# Ezh1 – Histone-lysine N-methyltransferase EZH1, Mus musculus [P70351]

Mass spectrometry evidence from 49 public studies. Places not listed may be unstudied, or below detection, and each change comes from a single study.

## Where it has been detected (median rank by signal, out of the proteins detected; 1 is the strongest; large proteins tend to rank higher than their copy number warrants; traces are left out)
  spermatocytes [rank 2700 of 7000 (1 study)]
  CGR8 cells [rank 2600 of 6000 (1 study)]
  activated CD4+ T cells [rank 2500 of 4600 (2 studies, 2100 to 2900)]
  heart [rank 2900 of 5500 (1 study)]
  CD4+ T cells [rank 3500 of 7100 (3 studies, 2400 to 4900)]
  spermatogonia [rank 3200 of 5900 (2 studies, 2200 to 4300)]
  Th2 cells [rank 3600 of 7100 (1 study)]
  naive CD4+ T cells [rank 2900 of 4500 (1 study)]
  primary neurons [rank 4200 of 9200 (1 study)]
  B cells [rank 3400 of 6000 (1 study)]
  natural killer cells [rank 3100 of 4600 (1 study)]
  microglia [rank 4000 of 7200 (4 studies, 3800 to 6700)]
  spleen B cells [rank 3600 of 5900 (2 studies, 3100 to 4200)]
  gastruloids [rank 3500 of 5000 (1 study)]
  embryonic fibroblasts [rank 4100 of 7000 (2 studies, 3000 to 5200)]
  pluripotent stem cells [rank 4200 of 7000 (1 study)]
  CD8+ T cells [rank 4200 of 6900 (2 studies, 4000 to 4400)]
  intestinal epithelial cells [rank 4300 of 7300 (1 study)]
  embryonic stem cells [rank 4400 of 7200 (4 studies, 2800 to 4900)]
  ML-1 cells [rank 4600 of 7000 (1 study)]
  blood progenitor cells [rank 5000 of 8300 (1 study)]
  cytotoxic T cells [rank 4600 of 6600 (1 study)]
  spinal cord macrophages [rank 5400 of 8400 (1 study)]
  glomeruli [rank 5900 of 9700 (1 study)]
  bone marrow-derived macrophages [rank 5500 of 7800 (1 study)]
  testis [rank 5800 of 8600 (1 study)]
  IMG microglial cells [rank 5600 of 8100 (1 study)]
  kidney [rank 7100 of 11000 (1 study)]

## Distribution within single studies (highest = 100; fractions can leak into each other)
  microglia 100, BV-2 cells 18, cultured microglia 15

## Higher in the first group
  CD3/CD28 activation for 48 h vs non-stimulated, empty vector — primary CD4+ T cells from mice transduced with an empty vector — 1.7× (n=4)
  2i + LIF medium vs serum + LIF medium — chromatin purified by SPACE from 46C mouse embryonic stem cells — 2.2× (n=2)
  mTOR inhibitor (48 h) vs untreated — mouse E14 embryonic stem cells — 1.9× (n=3)
  Ndufs4 knockout vs non-targeting control — allograft tumors of mouse melanoma cells grown in C57BL/6 mice — 1.5× (n=4)
  round spermatids vs late diplotene spermatocytes — sorted male germ cells from mouse testis — 1.5× (n=3)
  4 weeks vs 1 week of age — spleen of C57BL/6J mice — 2.6× (n=10)

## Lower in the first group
  activated vs naive — primary B cells from mouse lymph nodes — 5× (n=3)
  LPS and IL-4 (24 h) vs naive — CD19+ B cells sorted from lymph nodes of adult C57BL/6 mice — 2× (n=3)
  anti-CD40 (40 h) vs naive — B cells purified from lymph nodes of adult C57BL/6 mice — 2.2× (n=3)
  anti-CD40 + IL-4 (40 h) vs naive — B cells purified from lymph nodes of adult C57BL/6 mice — 3.6× (n=3)
  anti-IgM (40 h) vs naive — B cells purified from lymph nodes of adult C57BL/6 mice — 9.1× (n=3)
  anti-IgM + anti-CD40 (40 h) vs naive — B cells purified from lymph nodes of adult C57BL/6 mice — 9.9× (n=3); this study has 2 more such comparisons
  CD3/CD28 stimulation for 48 h vs not stimulated, Foxk1 knockout — CD8+ T cells from wild-type mice — 2.6× (n=4)
  DSS colitis day 10 vs healthy — decellularized extracellular matrix of colon from mice — 2.2× (n=5)
  DSS colitis day 38 vs healthy — decellularized extracellular matrix of colon from mice — 3× (n=5)
  DSS colitis day 80 vs healthy — decellularized extracellular matrix of colon from mice — 2.1× (n=5)
  72 h of epiblast-like cell induction vs untreated — mouse embryonic stem cells (E14TG2a) differentiated towards epiblast-like cells — 1.6× (n=4)
  serum/LIF steady state vs 2iL ground state — mouse E14Tg2a embryonic stem cells — quantified only in 2iL ground state (n=3)
  epiblast-like stem cells (72 h) vs 2iL ground state — mouse E14Tg2a embryonic stem cells — 1.8× (n=3)
  2iL to serum/LIF for 7 days vs 2iL — mouse E14Tg2a embryonic stem cells — 1.7× (n=3)
  72 h vs 0 h — mouse embryonic stem cell-derived gastruloids — 1.6× (n=3)
  120 h vs 0 h — mouse embryonic stem cell-derived gastruloids — quantified only in 0 h (n=3)
  zygotene vs leptotene spermatocytes — sorted male germ cells from mouse testis — 2.4× (n=3)

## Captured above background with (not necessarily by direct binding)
  anti-EZH2 pull-down vs IgG control — immunoprecipitates from the cytoplasmic fraction of mouse B16 melanoma cells — quantified only in EZH2 IP (n=3)
  Flag-SUZ12-L pull-down vs untagged Suz12 knockout — anti-FLAG pull-downs from nuclear extracts of mouse embryonic stem cells — quantified only in SUZ12-L rescue (n=3)
  Flag-SUZ12-S pull-down vs untagged Suz12 knockout — anti-FLAG pull-downs from nuclear extracts of mouse embryonic stem cells — quantified only in SUZ12-S rescue (n=3)
  anti-SUZ12 IP vs IgG control IP — immunoprecipitations from nuclear extracts of mouse E14 embryonic stem cells — 2200× (n=3)
  Flag-EZH1 pull-down vs untagged control — anti-FLAG pull-downs from testis nuclear extracts of adult mice — quantified only in EZH1-Flag (n=3)
  Flag-EZH2 pull-down vs untagged control — anti-FLAG pull-downs from testis nuclear extracts of adult mice — quantified only in EZH2-Flag (n=2)
  EED pull-down from wild-type vs Eed knockout cells — anti-EED pull-downs from mouse trophoblast stem cells — quantified only in wild type (n=3)